Gallus gallus ARL6IP5 – PRA1 family protein 3

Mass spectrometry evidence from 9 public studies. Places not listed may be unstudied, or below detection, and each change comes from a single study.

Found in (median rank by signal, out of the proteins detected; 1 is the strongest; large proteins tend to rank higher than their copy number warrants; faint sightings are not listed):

- breast muscle [rank 130 of 1300 (1 study)]
- brain [rank 1100 of 6300 (1 study)]
- DF-1 cells [rank 750 of 2800 (1 study)]
- DF-1 cells (Gallus gallus with Infectious bursal disease virus) [rank 760 of 2900 (1 study)]
- chondrogenic micromass culture [rank 1400 of 5900 (1 study)]
- midbrain [rank 1900 of 5800 (1 study)]
- DT40 cells [rank 2200 of 5100 (2 studies, 1600 to 2800)]

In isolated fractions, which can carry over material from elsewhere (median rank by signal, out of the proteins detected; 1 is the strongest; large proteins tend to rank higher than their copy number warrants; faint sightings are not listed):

- pectoralis major muscle, sarcoplasmic reticulum [rank 140 of 1700 (1 study)]

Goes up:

- day 15 vs day 1 of chondrogenic culture — chondrogenic micromass cultures from chicken embryonic limb bud chondroprogenitor cells — 3.3× (n=3)
- day 6 vs day 1 of chondrogenic culture — chondrogenic micromass cultures from chicken embryonic limb bud chondroprogenitor cells — 1.6× (n=3)

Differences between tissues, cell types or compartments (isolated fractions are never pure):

- migrasomes (collagen) vs cell body — Gallus gallus embryo cells — 3× higher (n=3)